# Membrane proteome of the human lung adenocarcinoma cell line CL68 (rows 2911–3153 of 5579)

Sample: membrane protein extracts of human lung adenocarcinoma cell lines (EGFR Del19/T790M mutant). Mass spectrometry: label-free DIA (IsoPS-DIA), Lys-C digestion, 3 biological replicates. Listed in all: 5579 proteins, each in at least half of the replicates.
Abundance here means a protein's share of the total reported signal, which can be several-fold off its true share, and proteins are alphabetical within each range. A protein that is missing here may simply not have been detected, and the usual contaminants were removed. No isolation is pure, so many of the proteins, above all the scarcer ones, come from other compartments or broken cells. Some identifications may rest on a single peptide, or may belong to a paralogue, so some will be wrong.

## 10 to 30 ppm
ABCA2 (ATP-binding cassette sub-family A member 2); ABHD13 (Protein ABHD13); ABHD17C (Alpha/beta hydrolase domain-containing protein 17C); ABI1 (Abl interactor 1); ACTR1A (Alpha-centractin); ACTR1B (Beta-centractin); ADCK5 (Uncharacterized aarF domain-containing protein kinase 5); ADCYAP1 (Pituitary adenylate cyclase-activating polypeptide); ADORA1 (Adenosine receptor A1); AMACR (Alpha-methylacyl-CoA racemase); ANKIB1 (Ankyrin repeat and IBR domain-containing protein 1); ANXA9 (Annexin A9); AP1G2 (AP-1 complex subunit gamma-like 2); AP2S1 (AP-2 complex subunit sigma); APEH (Acylamino-acid-releasing enzyme); APOL6 (Apolipoprotein L6); APOO (MICOS complex subunit MIC26); APTX (Aprataxin); AQP11 (Aquaporin-11); ARFGEF2 (Brefeldin A-inhibited guanine nucleotide-exchange protein 2); ARHGDIB (Rho GDP-dissociation inhibitor 2); ARHGEF17 (Rho guanine nucleotide exchange factor 17); ARL2 (ADP-ribosylation factor-like protein 2).
ATG16L1 (Autophagy-related protein 16-1); ATM (Serine-protein kinase ATM); ATP6V1B2 (V-type proton ATPase subunit B, brain isoform); ATP7B (Copper-transporting ATPase 2); C17orf75 (Protein Njmu-R1); CACYBP (Calcyclin-binding protein); CALCOCO2 (Calcium-binding and coiled-coil domain-containing protein 2); CBR4 (3-oxoacyl-[acyl-carrier-protein] reductase); CCM2 (Cerebral cavernous malformations 2 protein); CCNK (Cyclin-K); CCNY (Cyclin-Y); CDK5 (Cyclin-dependent kinase 5); CENPF (Centromere protein F); CERS4 (Ceramide synthase 4); CGN (Cingulin); CHD7 (Chromodomain-helicase-DNA-binding protein 7); CIRBP (Cold-inducible RNA-binding protein); CIT (Citron Rho-interacting kinase); CLPB (Mitochondrial disaggregase); CLU (Clusterin); CNNM2 (Metal transporter CNNM2); CNOT9 (CCR4-NOT transcription complex subunit 9); CNPY3 (Protein canopy homolog 3).
COL6A1 (Collagen alpha-1(VI) chain); COMMD4 (COMM domain-containing protein 4); CPSF7 (Cleavage and polyadenylation specificity factor subunit 7); CRIP1 (Cysteine-rich protein 1); CSNK1G2 (Casein kinase I isoform gamma-2); CTSA (Lysosomal protective protein); CYFIP2 (Cytoplasmic FMR1-interacting protein 2); CYP7B1 (Cytochrome P450 7B1); DCTN1 (Dynactin subunit 1); DECR2 (Peroxisomal 2,4-dienoyl-CoA reductase [(3E)-enoyl-CoA-producing]); DHRS9 (Dehydrogenase/reductase SDR family member 9); DIABLO (Diablo IAP-binding mitochondrial protein); DIPK2A (Divergent protein kinase domain 2A); DNAJB6 (DnaJ homolog subfamily B member 6); DPP3 (Dipeptidyl peptidase 3); EEPD1 (Endonuclease/exonuclease/phosphatase family domain-containing protein 1); EFNB1 (Ephrin-B1); EIF3E (Eukaryotic translation initiation factor 3 subunit E); EIF4H (Eukaryotic translation initiation factor 4H); ELOVL4 (Very long chain fatty acid elongase 4); EML4 (Echinoderm microtubule-associated protein-like 4); ENPP5 (Ectonucleotide pyrophosphatase/phosphodiesterase family member 5); EP400 (E1A-binding protein p400).
ERICH5 (Glutamate-rich protein 5); ESRP1 (Epithelial splicing regulatory protein 1); EXOC6B (Exocyst complex component 6B); F2RL1 (Proteinase-activated receptor 2); FAM234B (Protein FAM234B); FBXO2 (F-box only protein 2); FLNC (Filamin-C); FRAS1 (Extracellular matrix organizing protein FRAS1); FYN (Tyrosine-protein kinase Fyn); GCNT3 (Beta-1,3-galactosyl-O-glycosyl-glycoprotein beta-1,6-N-acetylglucosaminyltransferase 3); GJA1 (Gap junction alpha-1 protein); GMPPA (Mannose-1-phosphate guanylyltransferase regulatory subunit alpha); GMPPB (Mannose-1-phosphate guanylyltransferase catalytic subunit beta); GPAT4 (Glycerol-3-phosphate acyltransferase 4); GRAMD1A (Protein Aster-A); GRAMD1C (Protein Aster-C); GRHPR (Glyoxylate reductase/hydroxypyruvate reductase); GSTO1 (Glutathione S-transferase omega-1); GTF3C1 (General transcription factor 3C polypeptide 1); HCAR3/HCAR2 (Hydroxycarboxylic acid receptor 3); HEATR5A (HEAT repeat-containing protein 5A); HNRNPA0 (Heterogeneous nuclear ribonucleoprotein A0); IDH3G (Isocitrate dehydrogenase [NAD] subunit gamma, mitochondrial).
IL13RA1 (Interleukin-13 receptor subunit alpha-1); IPO7 (Importin-7); IQCH (IQ domain-containing protein H); IQGAP2 (Ras GTPase-activating-like protein IQGAP2); ISG15 (Ubiquitin-like protein ISG15); KALRN (Kalirin); KGD4 (Alpha-ketoglutarate dehydrogenase component 4); KIAA1217 (Sickle tail protein homolog); KIF2C (Kinesin-like protein KIF2C); KNTC1 (Kinetochore-associated protein 1); L1RE1 (LINE-1 retrotransposable element ORF1 protein); LDLRAP1 (Low density lipoprotein receptor adapter protein 1); LIN7C (Protein lin-7 homolog C); LMBR1 (Limb region 1 protein homolog); LMLN (Leishmanolysin-like peptidase); LRATD2 (Protein LRATD2); LRPAP1 (Alpha-2-macroglobulin receptor-associated protein); LRRN1 (Leucine-rich repeat neuronal protein 1); ME2 (NAD-dependent malic enzyme, mitochondrial); ME3 (NADP-dependent malic enzyme, mitochondrial); MFSD4B (Sodium-dependent glucose transporter 1); MICU1 (Calcium uptake protein 1, mitochondrial); MINPP1 (Multiple inositol polyphosphate phosphatase 1).
MMS19 (MMS19 nucleotide excision repair protein homolog); MPZL2 (Myelin protein zero-like protein 2); MRPL32 (Large ribosomal subunit protein bL32m); MRPL34 (Large ribosomal subunit protein bL34m); MRPS23 (Small ribosomal subunit protein mS23); MTO1 (5-taurinomethyluridine-[tRNA] synthase subunit MTO1, mitochondrial); MTX2 (Metaxin-2); MYO9B (Unconventional myosin-IXb); NAA15 (N-alpha-acetyltransferase 15, NatA auxiliary subunit); NAA50 (N-alpha-acetyltransferase 50); NDRG3 (Protein NDRG3); NEDD4 (E3 ubiquitin-protein ligase NEDD4); NOC3L (Nucleolar complex protein 3 homolog); NOC4L (Nucleolar complex protein 4 homolog); NOP10 (H/ACA ribonucleoprotein complex subunit 3); NOP2 (28S rRNA (cytosine(4447)-C(5))-methyltransferase); NPTXR (Neuronal pentraxin receptor); NRM (Nurim); NRP2 (Neuropilin-2); NUBPL (Iron-sulfur cluster transfer protein NUBPL); NUP107 (Nuclear pore complex protein Nup107); NUS1 (Dehydrodolichyl diphosphate synthase complex subunit NUS1); OAS3 (2'-5'-oligoadenylate synthase 3).
ORC4 (Origin recognition complex subunit 4); OSBPL5 (Oxysterol-binding protein-related protein 5); P3H3 (Prolyl 3-hydroxylase 3); PACC1 (Proton-activated chloride channel); PAK4 (Serine/threonine-protein kinase PAK 4); PALM (Paralemmin-1); PATL1 (Protein PAT1 homolog 1); PCCA (Propionyl-CoA carboxylase alpha chain, mitochondrial); PCDH1 (Protocadherin-1); PDAP1 (28 kDa heat- and acid-stable phosphoprotein); PDCD11 (Protein RRP5 homolog); PDE12 (2',5'-phosphodiesterase 12); PDIA5 (Protein disulfide-isomerase A5); PDSS2 (All trans-polyprenyl-diphosphate synthase PDSS2); PEX6 (Peroxisomal ATPase PEX6); PIK3R4 (Phosphoinositide 3-kinase regulatory subunit 4); PIP4P1 (Type 1 phosphatidylinositol 4,5-bisphosphate 4-phosphatase); PISD (Phosphatidylserine decarboxylase proenzyme, mitochondrial); PLCB3 (1-phosphatidylinositol 4,5-bisphosphate phosphodiesterase beta-3); PLCH1 (1-phosphatidylinositol 4,5-bisphosphate phosphodiesterase eta-1); PLEKHA5 (Pleckstrin homology domain-containing family A member 5); PLOD2 (Procollagen-lysine,2-oxoglutarate 5-dioxygenase 2); PLPP3 (Phospholipid phosphatase 3).
PLSCR4 (Phospholipid scramblase 4); POLD1 (DNA polymerase delta catalytic subunit); POLDIP2 (Polymerase delta-interacting protein 2); POLR1B (DNA-directed RNA polymerase I subunit RPA2); POLR2A (DNA-directed RNA polymerase II subunit RPB1); POLRMT (DNA-directed RNA polymerase, mitochondrial); POTEKP (Putative beta-actin-like protein 3); PPFIA1 (Liprin-alpha-1); PPFIBP1 (Liprin-beta-1); PPME1 (Protein phosphatase methylesterase 1); PPP2CA (Serine/threonine-protein phosphatase 2A catalytic subunit alpha isoform); PPP4R3A (Serine/threonine-protein phosphatase 4 regulatory subunit 3A); PRKAA1 (5'-AMP-activated protein kinase catalytic subunit alpha-1); PRKCI (Protein kinase C iota type); PRNP (Major prion protein); PRP4K (Serine/threonine-protein kinase PRP4 homolog); PRPS2 (Ribose-phosphate pyrophosphokinase 2); PRRC2C (Protein PRRC2C); PSMD5 (26S proteasome non-ATPase regulatory subunit 5); PTMA (Prothymosin alpha); PTPN13 (Tyrosine-protein phosphatase non-receptor type 13); QKI (KH domain-containing RNA-binding protein QKI); RAB42 (Ras-related protein Rab-42).
RANBP6 (Ran-binding protein 6); RAP2C (Ras-related protein Rap-2c); RBM25 (RNA-binding protein 25); RFC5 (Replication factor C subunit 5); RPS28 (Small ribosomal subunit protein eS28); RPUSD3 (Mitochondrial mRNA pseudouridine synthase RPUSD3); RRP7A (Ribosomal RNA-processing protein 7 homolog A); RTN4IP1 (NAD(P)H oxidoreductase RTN4IP1, mitochondrial); S100A13 (Protein S100-A13); SDK1 (Protein sidekick-1); SDK2 (Protein sidekick-2); SELENOF (Selenoprotein F); SKIC2 (Superkiller complex protein 2); SLC25A14 (Brain mitochondrial carrier protein 1); SLC29A3 (Equilibrative nucleoside transporter 3); SLC5A10 (Sodium/mannose cotransporter SLC5A10); SMPD2 (Sphingomyelin phosphodiesterase 2); SNAPIN (SNARE-associated protein Snapin); SNRNP40 (U5 small nuclear ribonucleoprotein 40 kDa protein); SNRPE (Small nuclear ribonucleoprotein E); SNRPF (Small nuclear ribonucleoprotein F); SNX17 (Sorting nexin-17); SNX8 (Sorting nexin-8).
SRGAP2 (SLIT-ROBO Rho GTPase-activating protein 2); STAG2 (Cohesin subunit SA-2); STK26 (Serine/threonine-protein kinase 26); STX10 (Syntaxin-10); STX18 (Syntaxin-18); TBL1XR1 (F-box-like/WD repeat-containing protein TBL1XR1); TCERG1 (Transcription elongation regulator 1); TCTN2 (Tectonic-2); TDRD9 (ATP-dependent RNA helicase TDRD9); TGFB2 (Transforming growth factor beta-2 proprotein); TMCO3 (Transmembrane and coiled-coil domain-containing protein 3); TMEM104 (Transmembrane protein 104); TMEM147 (BOS complex subunit TMEM147); TMEM267 (Transmembrane protein 267); TMEM69 (Transmembrane protein 69); TRAM2 (Translocating chain-associated membrane protein 2); TRIM33 (E3 ubiquitin-protein ligase TRIM33); TRIP12 (E3 ubiquitin-protein ligase TRIP12); TRIP13 (Pachytene checkpoint protein 2 homolog); TRMT2A (tRNA (uracil-5-)-methyltransferase homolog A); TRMT5 (tRNA (guanine(37)-N(1))-methyltransferase); TTLL12 (Tubulin--tyrosine ligase-like protein 12); TUBG1 (Tubulin gamma-1 chain).
TUSC2 (Tumor suppressor candidate 2); TXNDC11 (Thioredoxin domain-containing protein 11); UBE2V1 (Ubiquitin-conjugating enzyme E2 variant 1); UBR4 (E3 ubiquitin-protein ligase UBR4); UGT8 (2-hydroxyacylsphingosine 1-beta-galactosyltransferase); USO1 (General vesicular transport factor p115); USP11 (Ubiquitin carboxyl-terminal hydrolase 11); UST (Uronyl 2-sulfotransferase); VASP (Vasodilator-stimulated phosphoprotein); VRK1 (Serine/threonine-protein kinase VRK1); WASL (Actin nucleation-promoting factor WASL); XPO5 (Exportin-5); ZFYVE27 (Protrudin).